Zng1-mutant versus wild-type cultured mouse cells under bengamide treatment (1 to 319 of 638)

ZNG1 is a COG0523 GTPase proposed to deliver zinc to the methionine aminopeptidase METAP1. Cells lacking it may therefore depend more on remaining aminopeptidase activity. Zng1-mutant and wild-type cultured mouse cells were both treated with bengamide (labelled Beng50), an inhibitor of methionine aminopeptidases, and compared.

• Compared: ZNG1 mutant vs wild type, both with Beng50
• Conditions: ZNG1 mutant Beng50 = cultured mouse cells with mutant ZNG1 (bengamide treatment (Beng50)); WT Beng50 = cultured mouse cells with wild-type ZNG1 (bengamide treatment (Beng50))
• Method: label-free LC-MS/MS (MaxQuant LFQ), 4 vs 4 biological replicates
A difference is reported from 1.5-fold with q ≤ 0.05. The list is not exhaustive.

Of 3481 proteins compared, 248 were higher and 390 lower in “ZNG1 mutant Beng50” than in “WT Beng50”.

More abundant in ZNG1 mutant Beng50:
Ccn1: 9.6-fold, 4/4 agree, q=2e-06; Ces2e: 7.1-fold, 4/4 agree, q=0.0001; Cst3: 5.7-fold, 4/4 agree, q=0.003; Tax1bp1: 4.4-fold, 4/4 agree, q=0.003; Aplp2: 3.6-fold, 4/4 agree, q=0.01; Fat1: 3.6-fold, 2/2 agree, q=0.05; Ppif: 3.6-fold, 4/4 agree, q=9e-05; Q3TQI7 (Splicing factor C9orf78 homolog): 3.4-fold, 4/4 agree, q=0.001; Nqo1: 3.2-fold, 4/4 agree, q=0.0003; Enpp4: 3.2-fold, 3/3 agree, q=0.02; Thbs1: 3.2-fold, 4/4 agree, q=0.0003; Sec23a: 3.1-fold, 4/4 agree, q=3e-05; Ckap2: 3.1-fold, 4/4 agree, q=0.02; Sdc4: 3-fold, 4/4 agree, q=0.006; Nadk2: 2.9-fold, 4/4 agree, q=0.002; Znf330: 2.9-fold, 4/4 agree, q=0.001; Carnmt1: 2.8-fold, 4/4 agree, q=0.02; Dhx8: 2.8-fold, 4/4 agree, q=0.0009; Mocs3: 2.8-fold, 4/4 agree, q=0.009; Gsta4: 2.8-fold, 4/4 agree, q=4e-05; Ifrd1: 2.7-fold, 4/4 agree, q=0.004; Pc: 2.7-fold, 4/4 agree, q=0.0002; Gss: 2.7-fold, 4/4 agree, q=0.002; Mfge8: 2.6-fold, 4/4 agree, q=0.001; Plod2: 2.6-fold, 4/4 agree, q=3e-05; App: 2.5-fold, 4/4 agree, q=0.03.
Hagh: 2.5-fold, 4/4 agree, q=0.006; Upp1: 2.5-fold, 4/4 agree, q=0.05; Cdkn2aip: 2.5-fold, 4/4 agree, q=0.002; Qpctl: 2.5-fold, 2/2 agree, q=0.02; Ccn2: 2.4-fold, 4/4 agree, q=0.02; Ptgr1: 2.4-fold, 4/4 agree, q=0.0001; Cbr3: 2.4-fold, 4/4 agree, q=0.002; Spag9: 2.4-fold, 4/4 agree, q=0.0002; Hadha: 2.4-fold, 4/4 agree, q=2e-05; Sparc: 2.4-fold, 4/4 agree, q=0.003; Col18a1: 2.3-fold, 4/4 agree, q=0.006; Gyg1: 2.3-fold, 4/4 agree, q=0.02; Emc6: 2.2-fold, 2/2 agree, q=0.01; Usp16: 2.2-fold, 4/4 agree, q=0.001; Mak16: 2.2-fold, 4/4 agree, q=0.02; Hmgcl: 2.2-fold, 4/4 agree, q=0.0001; Gsta1/Gsta2: 2.2-fold, 4/4 agree, q=4e-05; Mtnd4: 2.2-fold, 4/4 agree, q=0.01; Acad11: 2.2-fold, 4/4 agree, q=0.0005; Arl1: 2.2-fold, 4/4 agree, q=0.0001; Rbpj: 2.2-fold, 4/4 agree, q=0.02; Jmjd6: 2.2-fold, 4/4 agree, q=0.0001; Actr8: 2.2-fold, 4/4 agree, q=0.02; Pak1ip1: 2.2-fold, 4/4 agree, q=0.0009; Rprd1a: 2.1-fold, 4/4 agree, q=0.003; Luc7l3: 2.1-fold, 4/4 agree, q=0.005.
Golgb1: 2.1-fold, 4/4 agree, q=0.005; Ugdh: 2.1-fold, 4/4 agree, q=2e-05; Epb41l1: 2.1-fold, 4/4 agree, q=3e-05; Ak1: 2.1-fold, 3/3 agree, q=0.003; Apmap: 2.1-fold, 4/4 agree, q=6e-05; Tom1l2: 2.1-fold, 4/4 agree, q=0.0006; Gabarapl2: 2.1-fold, 4/4 agree, q=0.0001; Qtrt2: 2.1-fold, 3/3 agree, q=0.02; Hist1h2bp/H2bc12/H2bc4/…: 2.1-fold, 4/4 agree, q=0.03; Hadhb: 2.1-fold, 4/4 agree, q=0.0001; Hibadh: 2.1-fold, 4/4 agree, q=0.02; Arf4: 2-fold, 4/4 agree, q=0.0002; Hnrnpa3: 2-fold, 4/4 agree, q=0.0003; Chka: 2-fold, 4/4 agree, q=0.0009; Sik3: 2-fold, 4/4 agree, q=0.0009; Tapt1: 2-fold, 4/4 agree, q=0.04; Atpaf2: 2-fold, 4/4 agree, q=0.002; Dnajc9: 2-fold, 4/4 agree, q=0.003; Rfk: 2-fold, 4/4 agree, q=0.0008; Rbm39: 2-fold, 4/4 agree, q=3e-05; Akr1b8: 2-fold, 4/4 agree, q=0.0001; Atg3: 1.9-fold, 4/4 agree, q=0.002; Fhip2a: 1.9-fold, 4/4 agree, q=0.005; Pals1: 1.9-fold, 4/4 agree, q=0.003; Nsfl1c: 1.9-fold, 4/4 agree, q=4e-05; Akr1b10: 1.9-fold, 4/4 agree, q=0.003.
Cwc25: 1.9-fold, 4/4 agree, q=0.03; Arpc1a: 1.9-fold, 4/4 agree, q=0.0009; Lamc2: 1.9-fold, 4/4 agree, q=0.01; Cdh1: 1.9-fold, 4/4 agree, q=0.0002; Polrmt: 1.9-fold, 2/2 agree, q=0.02; Tmed7: 1.9-fold, 4/4 agree, q=0.0001; H4c1: 1.9-fold, 4/4 agree, q=0.0002; Uck2: 1.9-fold, 4/4 agree, q=0.0006; Eif4a3: 1.9-fold, 4/4 agree, q=0.004; Ptgr2: 1.9-fold, 4/4 agree, q=0.002; Ero1a: 1.9-fold, 4/4 agree, q=0.003; Abhd12: 1.9-fold, 4/4 agree, q=0.0009; Hsdl2: 1.9-fold, 4/4 agree, q=0.0009; Gbf1: 1.9-fold, 4/4 agree, q=0.004; Golt1b: 1.9-fold, 4/4 agree, q=0.0006; Utp25: 1.9-fold, 4/4 agree, q=0.001; Ahnak2: 1.8-fold, 4/4 agree, q=0.0006; Prrc1: 1.8-fold, 4/4 agree, q=0.0006; Npc1: 1.8-fold, 4/4 agree, q=0.03; Ppm1g: 1.8-fold, 4/4 agree, q=0.0001; P4ha2: 1.8-fold, 4/4 agree, q=0.001; Armc1: 1.8-fold, 4/4 agree, q=0.0004; Fubp1: 1.8-fold, 4/4 agree, q=0.002; Znf207: 1.8-fold, 4/4 agree, q=0.02; Nit2: 1.8-fold, 4/4 agree, q=0.0009; Prpf38b: 1.8-fold, 4/4 agree, q=0.0002.
Znf622: 1.8-fold, 4/4 agree, q=0.0006; Ogfr: 1.8-fold, 4/4 agree, q=0.0008; Leo1: 1.8-fold, 4/4 agree, q=0.01; Zgpat: 1.8-fold, 4/4 agree, q=0.001; Ddx47: 1.8-fold, 4/4 agree, q=0.0006; Nvl: 1.8-fold, 4/4 agree, q=0.0002; Stom: 1.8-fold, 4/4 agree, q=0.009; Cfap36: 1.8-fold, 4/4 agree, q=0.0001; Sucla2: 1.8-fold, 4/4 agree, q=9e-05; Flnc: 1.8-fold, 4/4 agree, q=0.0002; Lap3: 1.8-fold, 4/4 agree, q=0.0001; Gsn: 1.8-fold, 4/4 agree, q=0.0003; Sri: 1.8-fold, 4/4 agree, q=0.009; Acot1: 1.8-fold, 4/4 agree, q=0.008; Mon2: 1.8-fold, 4/4 agree, q=0.01; Lancl1: 1.8-fold, 4/4 agree, q=0.002; Mtfr1l: 1.8-fold, 4/4 agree, q=0.003; Timm17b: 1.8-fold, 4/4 agree, q=0.02; Mtco1: 1.7-fold, 4/4 agree, q=0.01; Rhot1: 1.7-fold, 4/4 agree, q=0.0006; Ppan: 1.7-fold, 4/4 agree, q=0.006; Slirp: 1.7-fold, 4/4 agree, q=0.03; Fam98a: 1.7-fold, 4/4 agree, q=0.03; Sec24a: 1.7-fold, 4/4 agree, q=0.0002; Hibch: 1.7-fold, 4/4 agree, q=0.02; Adk: 1.7-fold, 4/4 agree, q=0.003.
Carhsp1: 1.7-fold, 4/4 agree, q=0.02; Rap2b: 1.7-fold, 4/4 agree, q=0.009; Arg2: 1.7-fold, 4/4 agree, q=0.0003; Lrrc57: 1.7-fold, 3/3 agree, q=0.02; Uba5: 1.7-fold, 4/4 agree, q=0.001; Fkbp1a: 1.7-fold, 4/4 agree, q=0.01; Mob4: 1.7-fold, 4/4 agree, q=0.0003; Ccnk: 1.7-fold, 4/4 agree, q=0.01; Npc2: 1.7-fold, 4/4 agree, q=0.02; Cmss1: 1.7-fold, 4/4 agree, q=0.04; Ewsr1: 1.7-fold, 4/4 agree, q=0.005; Sec24d: 1.7-fold, 4/4 agree, q=0.007; Dstn: 1.7-fold, 4/4 agree, q=0.05; Cyp2s1: 1.7-fold, 4/4 agree, q=0.03; Hspa2: 1.7-fold, 4/4 agree, q=0.02; Rab3gap1: 1.7-fold, 4/4 agree, q=0.003; Epm2aip1: 1.7-fold, 4/4 agree, q=0.004; Eri1: 1.7-fold, 4/4 agree, q=0.05; Toe1: 1.7-fold, 4/4 agree, q=0.04.

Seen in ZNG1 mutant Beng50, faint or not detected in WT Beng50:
Alyreffm17: 4/4 replicates; Tnfrsf22: 4/4 replicates.

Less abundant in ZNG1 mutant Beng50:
Acsl4: 26-fold, 4/4 agree, q=4e-05; H1-1: 17-fold, 4/4 agree, q=6e-06; Anln: 14-fold, 4/4 agree, q=9e-05; Rrm2: 11-fold, 4/4 agree, q=5e-05; Uhrf1: 7.4-fold, 2/2 agree, q=0.0003; Krt18: 6.4-fold, 4/4 agree, q=2e-06; Plekhs1: 5.9-fold, 3/3 agree, q=3e-05; Gvin1: 5.6-fold, 4/4 agree, q=0.0002; Top2a: 4.8-fold, 4/4 agree, q=0.0002; Prom1: 4.3-fold, 4/4 agree, q=1e-05.
Slc38a2: 4.1-fold, 4/4 agree, q=5e-05; Gopc: 4.1-fold, 3/3 agree, q=0.0004; Baz1b: 4.1-fold, 4/4 agree, q=9e-05; Krt20: 4-fold, 4/4 agree, q=0.002; Jpt1: 3.9-fold, 4/4 agree, q=2e-05; Cep55: 3.9-fold, 3/3 agree, q=0.001; C3: 3.8-fold, 2/2 agree, q=0.0005; Atox1: 3.8-fold, 4/4 agree, q=5e-05; Kpna2: 3.7-fold, 4/4 agree, q=2e-06; Ubr5: 3.7-fold, 2/2 agree, q=0.002.
Dlgap5: 3.6-fold, 4/4 agree, q=0.0005; Rplp2: 3.6-fold, 4/4 agree, q=0.0001; Krt8: 3.5-fold, 4/4 agree, q=2e-06; Hmgcs1: 3.3-fold, 4/4 agree, q=4e-06; Plcd3: 3.3-fold, 3/3 agree, q=0.0005; Nes: 3.3-fold, 4/4 agree, q=0.0002; Eif1: 3.2-fold, 4/4 agree, q=0.003; Tomm22: 3.2-fold, 4/4 agree, q=5e-05; Otud7b: 3.2-fold, 4/4 agree, q=0.003; Diaph3: 3.1-fold, 2/2 agree, q=0.001.
Ldlr: 3.1-fold, 2/2 agree, q=0.002; Acsl3: 3.1-fold, 3/3 agree, q=0.0009; S100a10: 3-fold, 4/4 agree, q=0.0007; Mif: 3-fold, 4/4 agree, q=0.004; Trim16: 3-fold, 2/2 agree, q=0.03; Dctn5: 3-fold, 3/3 agree, q=0.004; Rps19: 3-fold, 4/4 agree, q=1e-05; Pole3: 2.9-fold, 4/4 agree, q=5e-05; Pbk: 2.9-fold, 4/4 agree, q=4e-05; Rhpn2: 2.9-fold, 4/4 agree, q=9e-05.
Esrp1: 2.8-fold, 4/4 agree, q=0.0002; Kif11: 2.8-fold, 3/3 agree, q=0.0005; Rplp1: 2.8-fold, 4/4 agree, q=4e-05; Krt7: 2.8-fold, 4/4 agree, q=2e-05; Ybx3: 2.7-fold, 4/4 agree, q=0.0003; Iap: 2.7-fold, 4/4 agree, q=7e-06; Dynll1: 2.7-fold, 4/4 agree, q=0.0002; Impdh2: 2.7-fold, 4/4 agree, q=2e-05; Pole: 2.6-fold, 3/3 agree, q=0.0008; Pea15: 2.6-fold, 3/3 agree, q=0.03.
Rps28: 2.6-fold, 4/4 agree, q=0.003; Cdk1: 2.6-fold, 4/4 agree, q=1e-05; Tacstd2: 2.6-fold, 4/4 agree, q=0.001; Spag5: 2.6-fold, 2/2 agree, q=0.01; Far1: 2.6-fold, 4/4 agree, q=3e-05; Smtn: 2.5-fold, 4/4 agree, q=0.0002; Tbce: 2.5-fold, 3/3 agree, q=0.004; Rpl36: 2.5-fold, 4/4 agree, q=0.003; Tns3: 2.5-fold, 3/3 agree, q=0.0005; Slk: 2.5-fold, 4/4 agree, q=0.02.
Bag2: 2.5-fold, 4/4 agree, q=0.0001; Aco1: 2.4-fold, 4/4 agree, q=0.0002; Rps12: 2.4-fold, 4/4 agree, q=2e-05; Rnf213: 2.4-fold, 4/4 agree, q=0.0001; Cavin1: 2.4-fold, 4/4 agree, q=0.004; Rpl10a: 2.4-fold, 4/4 agree, q=0.0001; Rpl30: 2.4-fold, 4/4 agree, q=0.002; Rps6ka3: 2.4-fold, 4/4 agree, q=0.002; S100a11: 2.4-fold, 4/4 agree, q=0.01; Smarcc1: 2.4-fold, 4/4 agree, q=0.001.
Sar1a: 2.4-fold, 4/4 agree, q=0.0001; Acsf2: 2.4-fold, 4/4 agree, q=0.001; Tpx2: 2.4-fold, 2/2 agree, q=0.03; Pex19: 2.3-fold, 2/2 agree, q=0.006; Hk2: 2.3-fold, 4/4 agree, q=1e-05; Grsf1: 2.3-fold, 3/3 agree, q=0.007; Utp6: 2.3-fold, 2/2 agree, q=0.02; Slco2a1: 2.3-fold, 4/4 agree, q=0.0004; Misp: 2.3-fold, 4/4 agree, q=0.0006; Ptgs2: 2.3-fold, 4/4 agree, q=0.0001.
Tmem109: 2.3-fold, 3/3 agree, q=0.007; H1-2: 2.3-fold, 4/4 agree, q=0.02; Txn2: 2.3-fold, 3/3 agree, q=0.02; Gfpt1: 2.3-fold, 4/4 agree, q=2e-05; Serbp1: 2.3-fold, 4/4 agree, q=0.0006; Stat3: 2.3-fold, 4/4 agree, q=0.0005; Myh14: 2.3-fold, 4/4 agree, q=3e-05; Dtymk: 2.3-fold, 4/4 agree, q=0.0003; Arpc5l: 2.3-fold, 3/3 agree, q=0.03; Atl3: 2.2-fold, 4/4 agree, q=0.001.
Rps25: 2.2-fold, 4/4 agree, q=0.002; Ndufs4: 2.2-fold, 4/4 agree, q=0.01; Tacc3: 2.2-fold, 4/4 agree, q=0.001; Nob1: 2.2-fold, 4/4 agree, q=0.003; Mbd3: 2.2-fold, 4/4 agree, q=0.001; Dut: 2.2-fold, 4/4 agree, q=0.001; Hmbs: 2.2-fold, 4/4 agree, q=0.0008; Gltp: 2.2-fold, 2/2 agree, q=0.0008; Rps21: 2.2-fold, 4/4 agree, q=0.0003; Krt19: 2.2-fold, 4/4 agree, q=0.0003.
Srpk1: 2.1-fold, 4/4 agree, q=0.0002; Smad2: 2.1-fold, 4/4 agree, q=0.002; Mroh1: 2.1-fold, 4/4 agree, q=0.004; Rpl17: 2.1-fold, 4/4 agree, q=0.0001; Gtf2i: 2.1-fold, 4/4 agree, q=0.0005; Rps10: 2.1-fold, 4/4 agree, q=0.0007; Pola1: 2.1-fold, 4/4 agree, q=0.0002; Pdcd11: 2.1-fold, 4/4 agree, q=0.003; Myg1: 2.1-fold, 4/4 agree, q=0.0002; Ppat: 2.1-fold, 4/4 agree, q=0.0002.
Ckb: 2.1-fold, 4/4 agree, q=3e-05; Bccip: 2.1-fold, 4/4 agree, q=0.0002; Anp32e: 2.1-fold, 4/4 agree, q=0.0005; Nsdhl: 2.1-fold, 4/4 agree, q=0.005; Apobr: 2.1-fold, 3/3 agree, q=0.0007; Rab8a: 2.1-fold, 4/4 agree, q=0.02; Kif4: 2.1-fold, 3/3 agree, q=0.005; Anapc5: 2-fold, 4/4 agree, q=0.002; Atp1b1: 2-fold, 4/4 agree, q=0.0006; Hip1r: 2-fold, 4/4 agree, q=0.006.
Rps6ka1: 2-fold, 4/4 agree, q=0.006; Rpl21: 2-fold, 4/4 agree, q=4e-05; Rpl7a: 2-fold, 4/4 agree, q=0.003; S100a6: 2-fold, 2/2 agree, q=0.01; Gk: 2-fold, 4/4 agree, q=0.01; Rangap1: 2-fold, 4/4 agree, q=3e-05; Sarg: 2-fold, 2/2 agree, q=0.04; Bcr: 2-fold, 2/2 agree, q=0.04; Rpl24: 2-fold, 4/4 agree, q=5e-05; Cyp51a1: 2-fold, 4/4 agree, q=0.01.
Gdi1: 2-fold, 4/4 agree, q=0.001; Atp13a1: 2-fold, 4/4 agree, q=0.0006; Epcam: 2-fold, 4/4 agree, q=0.0002; Msmo1: 2-fold, 4/4 agree, q=0.0002; Akap12: 2-fold, 4/4 agree, q=5e-05; Apobec3: 2-fold, 4/4 agree, q=0.0006; Ints7: 2-fold, 4/4 agree, q=0.02; Cdk2: 2-fold, 4/4 agree, q=0.0005; Idi1: 2-fold, 4/4 agree, q=3e-05; Acot7: 2-fold, 4/4 agree, q=0.0006.
Ybx1: 2-fold, 4/4 agree, q=0.0001; Bola1: 2-fold, 3/3 agree, q=0.03; Trim25: 2-fold, 4/4 agree, q=0.0003; Impdh1: 2-fold, 4/4 agree, q=0.0003; Syne2: 2-fold, 4/4 agree, q=0.0007; Nmral1: 1.9-fold, 4/4 agree, q=0.001; Thada: 1.9-fold, 4/4 agree, q=0.008; Rps17: 1.9-fold, 4/4 agree, q=0.0002; Trrap: 1.9-fold, 2/2 agree, q=0.008; Entpd5: 1.9-fold, 4/4 agree, q=0.0001.

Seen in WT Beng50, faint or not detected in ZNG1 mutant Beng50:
Zng1: 4/4 replicates; Dbi: 4/4 replicates; Mov10: 4/4 replicates; S100a4: 4/4 replicates; Igf2bp3: 4/4 replicates; Ube2c: 4/4 replicates; Spp1: 4/4 replicates; Scd2/Scd3: 4/4 replicates; Sec61g: 4/4 replicates; Tk1: 4/4 replicates; Iqgap3: 4/4 replicates; Cdc42se2: 4/4 replicates; Serpinb6b: 4/4 replicates; Plin2: 4/4 replicates; Ca5b: 4/4 replicates; Pcbd1: 4/4 replicates; Racgap1: 4/4 replicates; Custos: 4/4 replicates.

Under bengamide, mutant cells have much less of many proliferation and cell-cycle proteins, such as Rrm2, Top2a, Anln, Uhrf1, Cep55 and Dlgap5, and Tk1 and Ube2c were not detected. This pattern suggests growth arrest. Zng1 itself was detected only in wild-type cells. Lower keratin 8, 18 and 20 is also seen in the mutant line without treatment, so those differences may reflect the cell lines rather than the drug.